== Mus musculus Metallothionein-4 (Mt4) ==

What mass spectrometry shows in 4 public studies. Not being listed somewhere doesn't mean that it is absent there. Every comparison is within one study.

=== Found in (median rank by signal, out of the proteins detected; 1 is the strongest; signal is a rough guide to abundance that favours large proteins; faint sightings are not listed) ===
- saliva — #1100 of 2700 (1 study)
- stomach — #3400 of 8000 (2 studies, 1600 to 5200)

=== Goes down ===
- back skin of adult mice; imiquimod with vehicle gel vs vehicle gel only: quantified only in vehicle control (n=6)